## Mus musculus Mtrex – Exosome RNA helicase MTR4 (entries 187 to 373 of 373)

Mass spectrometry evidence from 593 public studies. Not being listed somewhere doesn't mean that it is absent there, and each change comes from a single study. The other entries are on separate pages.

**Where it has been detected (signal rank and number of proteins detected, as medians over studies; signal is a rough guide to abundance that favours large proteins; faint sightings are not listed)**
RAW264.7 cells (Mus musculus with Streptococcus suis) [no. 1500 of 2800 (1 study)]
bone marrow inflammatory monocytes [no. 2300 of 6700 (1 study)]
kidney [no. 2100 of 5500 (22 studies, middle half 1500 to 2600)]
dorsal root ganglion [no. 2600 of 8800 (2 studies, 1400 to 3900)]
nucleus pulposus [no. 1800 of 4300 (1 study)]
liver [no. 2100 of 5300 (64 studies, middle half 1200 to 2700)]
morula [no. 1700 of 3500 (2 studies, 1100 to 2400)]
heart left ventricle [no. 2100 of 5000 (3 studies, 1800 to 2800)]
intestine [no. 2300 of 6000 (4 studies, 1600 to 4500)]
Pfa1 embryonic fibroblasts [no. 1300 of 1900 (1 study)]
brain endothelial cells [no. 2000 of 4300 (5 studies, 1900 to 2600)]
NCU10K cells [no. 1800 of 3600 (1 study)]
bone marrow-derived dendritic cells [no. 1700 of 3200 (1 study)]
brain [no. 2400 of 6300 (18 studies, middle half 1900 to 3000)]
mini-oocytes [no. 2300 of 6000 (1 study)]
lymph node fibroblastic reticular cells [no. 1600 of 2800 (1 study)]
MPC3 cells [no. 1500 of 2500 (1 study)]
cultured microglia [no. 2600 of 7000 (1 study)]
peritoneal macrophages [no. 2500 of 6800 (1 study)]
circle of Willis [no. 1900 of 4000 (1 study)]
thoracic aorta [no. 2800 of 7900 (1 study)]
calvarial osteoblasts [no. 2200 of 4800 (1 study)]
pancreas [no. 2700 of 7400 (2 studies, 2500 to 3000)]
colon [no. 1900 of 3700 (10 studies, middle half 1800 to 2000)]
stomach [no. 2800 of 7700 (3 studies)]
brown adipose tissue [no. 2500 of 6000 (5 studies, 1200 to 3700)]
oocytes [no. 2000 of 3900 (3 studies, 710 to 2500)]
large intestine [no. 2700 of 7300 (1 study)]
γδT17 cells [no. 2500 of 6100 (1 study)]
sublingual gland [no. 2000 of 3900 (1 study)]
midbrain [no. 2300 of 5100 (1 study)]
soleus muscle [no. 2300 of 5000 (2 studies, 1900 to 2700)]
thalamus [no. 3100 of 8800 (1 study)]
pericytes [no. 2300 of 5000 (1 study)]
kidney tubules [no. 2600 of 6100 (2 studies, 2500 to 2700)]
small intestine [no. 2600 of 6000 (2 studies, 1500 to 3600)]
lens [no. 1800 of 3000 (2 studies, 1700 to 2000)]
full-grown oocytes [no. 2000 of 3800 (2 studies, 1700 to 2400)]
sciatic nerve [no. 2500 of 5500 (6 studies, 760 to 3800)]
glomerulus [no. 2400 of 5100 (4 studies, 1500 to 2500)]
bone marrow-derived dendritic cells (Mus musculus with Murine coronavirus) [no. 1700 of 2600 (1 study)]
striatum [no. 2900 of 7200 (4 studies, 2300 to 3600)]
cecum [no. 2200 of 4200 (1 study)]
corpus callosum [no. 2400 of 5100 (2 studies, 1100 to 3800)]
submandibular gland [no. 2100 of 3900 (1 study)]
Hoxb8-derived macrophages [no. 2500 of 5100 (2 studies, 2200 to 2800)]
cardiomyocytes [no. 2600 of 5800 (2 studies, 2400 to 2800)]
hippocampal neurons [no. 3000 of 7300 (2 studies, 2500 to 3400)]
cerebral cortex [no. 2600 of 5600 (6 studies, 990 to 3300)]
C2C12 myotubes [no. 2600 of 5400 (2 studies, 2400 to 2800)]
heart [no. 2400 of 4500 (13 studies, middle half 2000 to 2800)]
primary neurons [no. 3400 of 9200 (1 study)]
hippocampal CA pyramidal cell layer [no. 2200 of 3800 (1 study)]
liver-recruited macrophages [no. 2400 of 4600 (1 study)]
cerebellum [no. 2900 of 6300 (6 studies, 1700 to 3500)]
muscle [no. 2200 of 3500 (1 study)]
splenic red pulp macrophages [no. 3000 of 6400 (1 study)]
visceral adipose tissue [no. 3500 of 8700 (1 study)]
adipose tissue [no. 3000 of 6500 (1 study)]
right ventricle [no. 2700 of 5100 (1 study)]
right atrium [no. 2800 of 5500 (2 studies)]
subcutaneous adipose tissue [no. 3600 of 8700 (1 study)]
left ventricle [no. 2800 of 4900 (1 study)]
left atrium [no. 2900 of 5300 (2 studies, 2800 to 3100)]
Hoxb8-derived neutrophils [no. 2500 of 3900 (1 study)]
sperm [no. 2600 of 4200 (1 study)]
hypothalamus [no. 3000 of 5500 (2 studies, 2100 to 4000)]
gonadal white adipocytes [no. 3700 of 7600 (1 study)]
dentate gyrus [no. 3100 of 4700 (1 study)]
hippocampus [no. 3400 of 5800 (15 studies, middle half 2900 to 3700)]
epididymal white adipose tissue [no. 3500 of 5900 (2 studies, 2900 to 4100)]
prefrontal cortex [no. 3600 of 6300 (2 studies, 3000 to 4300)]
skeletal muscle [no. 3700 of 6500 (3 studies, 1700 to 3900)]
cultured hippocampal neurons [no. 3100 of 4400 (1 study)]
subcutaneous white adipose tissue [no. 3800 of 6100 (3 studies, 3800 to 4000)]
gonadal adipose tissue [no. 4100 of 6400 (1 study)]
cortex [no. 4500 of 6700 (1 study)]

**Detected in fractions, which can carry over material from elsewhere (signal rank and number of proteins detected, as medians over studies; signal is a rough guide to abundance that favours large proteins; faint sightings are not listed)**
embryonic fibroblasts, chromatin gradient fraction 2 [no. 58 of 1900 (1 study)]
embryonic fibroblasts, chromatin gradient fraction 3 [no. 86 of 990 (1 study)]
C2C12 cells, nucleus [no. 250 of 5800 (1 study)]
early differentiated embryonic stem cells, chromatin [no. 260 of 4200 (1 study)]
epiblast stem cells, chromatin [no. 270 of 4000 (1 study)]
embryonic fibroblasts, chromatin gradient fraction 4 [no. 200 of 1900 (1 study)]
embryonic stem cells, nuclear extract [no. 290 of 3200 (2 studies, 290 to 300)]
pluripotent stem cells, chromatin [no. 420 of 5600 (1 study)]
embryonic stem cells, chromatin [no. 340 of 3400 (6 studies, 160 to 780)]
liver, nucleus [no. 350 of 2800 (1 study)]
J774 macrophages, light membranes [no. 380 of 3100 (1 study)]
pancreas, soluble fraction [no. 440 of 4000 (1 study)]
embryonic stem cells, nucleus [no. 460 of 4200 (3 studies, 360 to 630)]
SCLC cells, extracellular vesicles [no. 360 of 2300 (1 study)]
liver, pericentric heterochromatin [no. 360 of 2100 (1 study)]
forebrain excitatory neurons, nucleus [no. 370 of 2100 (1 study)]
leptotene/zygotene spermatocytes, chromatin [no. 350 of 1700 (1 study)]
brain, nucleus [no. 530 of 3100 (1 study)]
retina outer nuclear layer, outer nuclear layer [no. 560 of 3200 (1 study)]
embryonic stem cells, cytosol [no. 590 of 3300 (1 study)]
MH-S cells, extracellular vesicles [no. 720 of 4300 (1 study)]
bone marrow, membranes [no. 1100 of 8500 (1 study)]
pachytene/diplotene/diakinesis spermatocytes, chromatin [no. 520 of 2000 (1 study)]
bone marrow, cytoplasm [no. 1000 of 7300 (1 study)]
hepatic stellate cells, membranes [no. 750 of 3900 (1 study)]
embryonic stem cells, mitotic chromosomes [no. 720 of 3100 (1 study)]
stem cells, chromatin [no. 890 of 4600 (1 study)]
bone marrow-derived dendritic cells, phagosomes [no. 630 of 2300 (1 study)]
induced regulatory T cells, cell surface [no. 690 of 2400 (1 study)]
mesothelial cells, membranes [no. 1200 of 6000 (1 study)]
small intestinal epithelial cells, membranes [no. 1400 of 6400 (1 study)]
heart left ventricle, soluble fraction [no. 1600 of 5500 (1 study)]

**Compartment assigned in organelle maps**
nucleus [liver, RAW264.7 cells]
nucleus, non-chromatin [E14TG2a cells]

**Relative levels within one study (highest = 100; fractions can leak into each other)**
liver 100, kidney 74, brain 53
thymus 100, spleen 69, kidney 4
blastocyst 100, morula 61, 8-cell embryo 50, 4-cell embryo 28, down to MII oocytes 20
liver nucleus 100, liver pericentric heterochromatin 87, brain nucleus 54, brain pericentric heterochromatin 14
microglia 100, BV-2 cells 41, cultured microglia 23
bone marrow 100, spleen 81, lung 55, large intestine 48, down to gonadal adipose tissue 23
paw skin 100, dorsal root ganglion 51, sciatic nerve 49, dorsal spinal cord 25
fractions of neural stem cells: nucleus 100, cytosol 43, whole 38
fractions of 4T1 cells: small extracellular vesicles 100, large extracellular vesicles 94, 2800 g pellet 77, blebbisomes 35, down to motile vesicles 20

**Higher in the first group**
8-cell embryo vs 4-cell embryo [mouse oocytes and preimplantation embryos]: 1.8x (n=3)
trametinib plus nintedanib (3 days) vs untreated [secreted proteins in concentrated culture supernatant of mouse 9091 pancreatic cancer cells]: 2.6x (n=3)
trametinib plus nintedanib (7 days) vs untreated [secreted proteins in concentrated culture supernatant of mouse 9091 pancreatic cancer cells]: 3x (n=3)
blastocyst vs full-grown oocyte [blastocysts from C57BL/6J female x PWK/PhJ male mice, cultured in vitro from 8-cell embryos vs full-grown oocytes of C57BL/6J female mice]: 8.8x (n=2)
germ-free vs conventional microbiota [cecum of adult female C57BL/6J mice]: 2.4x (n=7)
insulin glargine vs vehicle, in Atm knockout [cerebellum of adult mice]: 2.2x (n=3)
DSS colitis day 80 vs healthy [decellularized extracellular matrix of colon from mice]: 5.8x (n=5)
wild-type C. rodentium-attached cells (6 dpi) vs uninfected [EpCAM+ colonic epithelial cells sorted from distal colon of C57BL/6 mice]: 1.3x (n=3)
8 weeks high-fat diet vs 8 weeks regular chow [epididymal visceral white adipose tissue of mice]: 4.2x (n=5)
4 weeks high-fat diet then 4 weeks chow vs 8 weeks regular chow [epididymal visceral white adipose tissue of mice]: 2.1x (n=5)
hypoxia (10% O2) 24 h vs normoxia [mouse HL-1 cardiomyocyte cells]: 2.1x (n=3)
partial hepatectomy vs control [liver of mice]: 1.6x (n=7)
4F mini-oocytes (day 21) vs in vivo fully grown oocytes [oocyte-like cells (mini-oocytes) induced in culture from mouse embryonic stem cells vs fully grown oocytes collected from ovaries of mice]: 1.5x (n=3)
8F mini-oocytes (day 21) vs in vivo fully grown oocytes [oocyte-like cells (mini-oocytes) induced in culture from mouse embryonic stem cells vs fully grown oocytes collected from ovaries of mice]: 1.7x (n=3)
activated (CD11a-positive) vs control (CD11a-negative) CD4+ T cells, in P2rx7 knockout mice [flow-sorted splenic CD4+ T cells from Plasmodium chabaudi-infected mice at day 6 of infection]: 1.5x (n=3)

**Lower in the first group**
Compound 27 Elovl1 inhibitor (5 days) vs vehicle [cytoplasmic fraction of bone marrow cells from INR leukemic mice co-cultured with bone marrow endothelial cells]: 1.8x (n=3)
4 weeks vs 1 week of age [brain of C57BL/6J mice]: 1.5x (n=9)
day 4 neutrophils vs day 0 progenitors, control cells [neutrophils differentiated from mouse Hoxb8 cells for 4 days vs mouse Hoxb8 cell-derived progenitors, before differentiation]: 1.6x (n=3)
high-fat diet-induced obesity vs chow-fed control [inguinal white adipose tissue of adult male C57BL/6J mice]: 2.2x (n=5)
unilateral ureteral obstruction vs sham operation [kidney of adult mice]: 1.8x (n=5)
ethanol vs untreated, in wild-type cells [mouse kidney medullary (KM) cells]: 1.7x (n=3)
IL-4 vs untreated [cultured primary mouse mast cells]: 1.7x (n=4)
IgE and IL-4 vs untreated [cultured primary mouse mast cells]: 1.9x (n=4)
IL-4 and IL-33 vs untreated [cultured primary mouse mast cells]: 1.6x (n=4)
monocytic MDSC vs TAM [purified monocytic myeloid-derived suppressor cells differentiated ex vivo from bone marrow of C57BL/6 mice vs ex vivo differentiated bone marrow-derived myeloid cells of C57BL/6 mice cultured in B16F0-MCSF conditioned medium]: 9.2x (n=3)
valinomycin with oleic acid vs valinomycin alone [mouse NIH-3T3 fibroblasts]: quantified only in Valinomycin (n=3)
postnatal day 5 vs day 2 [oocytes isolated from mouse ovaries]: 3.1x (n=6)
postnatal day 15 vs day 10 [oocytes isolated from mouse ovaries]: 2.2x (n=6)
IFN-γ activation vs resting [phagosomes isolated from RAW264.7 mouse macrophages]: 1.8x (n=3)
smooth muscle-specific LRP1 knockout vs wild type [superior mesenteric artery of 14-week-old mice]: quantified only in wild type (n=4)

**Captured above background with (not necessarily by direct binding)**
MECP2 BioID pull-down vs luciferase BioID control [BioID streptavidin pull-downs from cultured mouse cortical neurons]: 2.2x (n=3)
anti-GR pull-down vs IgG pull-down, in wild-type cells [anti-GR ChIP pull-downs from mouse embryonic fibroblasts]: quantified only in wild-type GR (n=3)
emGFP-RBM15 pull-down (doxycycline-induced) vs uninduced control pull-down [anti-GFP pull-downs from nuclear extracts of mouse embryonic stem cells carrying inducible emGFP-RBM15]: quantified only in RBM15 IP (n=2)
SPIC-GFP pull-down vs wild-type control pull-down, 2i inhibitors and LIF for 3 days [anti-GFP pull-downs from nuclear extracts of mouse E14 embryonic stem cells]: 3.4x (n=3)
Flag-SUZ12-L pull-down vs untagged Suz12 knockout [anti-FLAG pull-downs from nuclear extracts of mouse embryonic stem cells]: 8.1x (n=3)
mTurbo-RBM7 (10 min biotin) vs untagged cells (10 min biotin) [streptavidin pull-downs from mouse embryonic stem cells]: 680x (n=3)
BRD2 (anti-mAID) pull-down vs IgG control [anti-mAID pull-downs from nuclear extracts of mouse embryonic stem cells with endogenous BRD2-mAID-V5]: quantified only in BRD2 pull-down (n=3)
GR ChIP vs IgG ChIP, low-fat diet [anti-GR chromatin pull-downs from liver of mice on a low-fat diet vs anti-IgG chromatin pull-downs from liver of mice on a low-fat diet]: quantified only in LF GR (n=3)
GR ChIP vs IgG ChIP, high-fat diet [anti-GR chromatin pull-downs from liver of mice on a high-fat diet vs anti-IgG chromatin pull-downs from liver of mice on a high-fat diet]: quantified only in HF GR (n=3)
TRF2 ChIP vs IgG ChIP [ChIP pull-downs of crosslinked chromatin from mouse liver]: 6.6x (n=4)
anti-ARGLU1 pull-down vs IgG, both vehicle-treated [RIME antibody pull-downs from mouse Neuro-2a cells]: 5.1x (n=2)
let-7c pull-down vs negative control RNA pull-down [RNA pull-downs from mouse Neuro-2a cells]: quantified only in let-7c (n=3)
let-7c pull-down vs beads alone [RNA pull-downs from mouse Neuro-2a cells]: quantified only in let-7c (n=3)
wild-type SFPQ pull-down vs empty vector [co-immunoprecipitations from mouse N2A cells expressing HA-tagged human SFPQ variants or empty vector]: 2.2x (n=4)
FLAG-Trnp1 pull-down vs untagged Trnp1 control [anti-FLAG pull-downs from nuclear extracts of mouse P19 cells expressing Trnp1]: 2.8x (n=3)

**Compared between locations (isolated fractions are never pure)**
MoVes vs small EVs [extracellular vesicles from mouse 4T1 breast cancer cells]: 4.4x lower (n=3)
MoVes vs large EVs [extracellular vesicles from mouse 4T1 breast cancer cells]: 5.4x lower (n=3)
brain capillary fraction vs whole brain lysate [Mus musculus]: 2.3x higher (n=4)
isolated brain endothelial cells vs full brain tissue [Mus musculus]: 3.4x higher (n=4)
GFP-positive interneurons vs GFP-negative cells, both sham [Mus musculus]: 1.7x higher (n=6)
dentate gyrus granule cells vs CA pyramidal cells [Mus musculus]: 2.3x higher (n=2)
dorsal spinal cord vs dorsal root ganglia [Mus musculus]: 1.9x lower (n=6)
villi vs crypts, both pair-fed [Mus musculus]: 2.4x lower (n=7)
kidney vs brain [Mus musculus]: 1.4x higher (n=2)
kidney vs brain [Mus musculus]: 1.3x higher (n=2)
liver vs brain [Mus musculus]: 1.9x higher (n=2)
liver vs brain [Mus musculus]: 1.4x higher (n=2)
lung vs liver, ZT7 [Mus musculus nuclear extract]: 1.7x lower (n=3)
nucleus vs whole cell input [mouse neural stem cells]: 2.7x higher (n=4)
nucleus vs cytosol [mouse neural stem cells]: 2.3x higher (n=4)
podocytes vs endothelial cells [Mus musculus]: 1.5x lower (n=5)
outer nuclear layer vs photoreceptor segments, in control mice [Mus musculus]: 7.2x higher (n=6)
TIS vs parental cell lysate [Mus musculus T-cell blasts]: 6.9x lower (n=3)
exosomes vs parental cell lysate [Mus musculus T-cell blasts]: 2.4x lower (n=3)
TIS vs parental cell lysate [Mus musculus T-cell blasts]: 5x lower (n=3)
exosomes vs parental cell lysate [Mus musculus T-cell blasts]: 4.1x lower (n=3)

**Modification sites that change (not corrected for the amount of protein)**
S83 phosphorylation (Q9CZU3): etoposide (0.5 µM, 4 h) vs untreated [mouse embryonic stem cells grown in SILAC medium]: 2.5x lower (n=2)